Abcg5, ATP-binding cassette sub-family G member 5, Mus musculus

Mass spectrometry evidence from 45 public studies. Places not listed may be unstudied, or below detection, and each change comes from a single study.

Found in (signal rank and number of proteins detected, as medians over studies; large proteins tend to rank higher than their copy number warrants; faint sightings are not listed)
intestine: #1800 of 7600 (3 studies, 1700 to 5300)
small intestine epithelium: #1700 of 4900 (1 study)
ileum: #2300 of 6100 (1 study)
jejunum: #2800 of 7600 (2 studies, 1800 to 3900)
small intestine: #2700 of 6900 (1 study)
hepatocytes: #3300 of 7100 (2 studies, 2800 to 3700)
liver: #3500 of 6400 (27 studies, middle half 2800 to 3800)

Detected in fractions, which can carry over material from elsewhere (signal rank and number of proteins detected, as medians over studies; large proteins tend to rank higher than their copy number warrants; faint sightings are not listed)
intestine, integral membranes: #330 of 1900 (1 study)

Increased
wild-type C. rodentium-attached cells (6 dpi) vs uninfected [EpCAM+ colonic epithelial cells sorted from distal colon of C57BL/6 mice]: 1.4× (n=3)
CRM12 C. rodentium-attached cells (6 dpi) vs uninfected [EpCAM+ colonic epithelial cells sorted from distal colon of C57BL/6 mice]: 1.3× (n=3)
differentiated enterocyte-like state (Wnt inhibition with IWP-2) vs crypt-like state (Wnt stimulation with CHIR99021) [mini-gut organoids grown from mouse Lgr5+ intestinal stem cells in Matrigel]: 38× (n=3)
differentiated (Wnt inhibition, IWP-2) vs crypt-like (Wnt stimulation, CHIR99021) [mini-gut organoids grown in Matrigel from mouse Lgr5+ intestinal stem cells]: 38× (n=3)
DEN-induced tumor vs saline-treated liver [mitochondria isolated from liver of adult C3H/HeJ mice]: 5× (n=8)
DEN-induced tumor vs nontumor tissue of DEN-treated mice [mitochondria isolated from liver of adult C3H/HeJ mice]: 2.6× (n=9)
2% cholesterol vs none, both Coasy ASO on CDAHFD [liver of mice]: 2.3× (n=6)
advanced NASH (fibrotic) vs normal [liver of mice]: 1.9× (n=8)
lanifibranor (30 mg/kg, 21 days) vs vehicle [liver of female Lal-/- (lysosomal acid lipase-deficient) mice]: 2.9× (n=4)
long-acting glucagon analogue vs vehicle, chow diet [liver of mice]: 2× (n=4)
fast food-mimicking diet vs low-fat diet, both housed at 22 °C for 24 weeks [liver of adult female mice]: 1.7× (n=6)

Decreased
Hpb infection (day 14) vs naive, in mast cell ST2 cKO mice [duodenum of adult MCPT5Cre x ST2f/f mast cell ST2 conditional knockout mice]: 2.2× (n=4)
Lrrc58 siRNA B vs scramble siRNA [primary hepatocytes isolated from mouse liver, cultured]: 1.4× (n=5)
hepatocyte Tsc1 knockout vs wild type [livers of adult female mice after 24 h fasting]: 1.7× (n=4)
hepatocyte Tsc1 knockout with RagA GTP vs wild type [livers of adult female mice after 24 h fasting]: 3.1× (n=4)
liver-specific Lonp1 knockout vs wild type [liver of mice]: 1.6× (n=3)

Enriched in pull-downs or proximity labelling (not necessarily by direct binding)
LysoTag (L+) lysosome IP vs control (L-) IP [lysosome immunoprecipitates from liver of adult mice]: 35× (n=3)

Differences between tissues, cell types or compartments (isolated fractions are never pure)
villi vs crypts, both pair-fed [Mus musculus]: 2.6× higher (n=7)
Lgr5-high cells vs Lgr5-low cells [Mus musculus]: 1.7× lower (n=12)
lung vs liver [Mus musculus membranes]: 9.4× lower (n=3)

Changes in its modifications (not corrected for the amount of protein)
S21 phosphorylation (Q99PE8): long-acting glucagon analogue vs vehicle, chow diet [liver of mice]: 21× higher (n=4)
S24 phosphorylation (Q99PE8): long-acting glucagon analogue vs vehicle, chow diet [liver of mice]: 9.5× higher (n=4)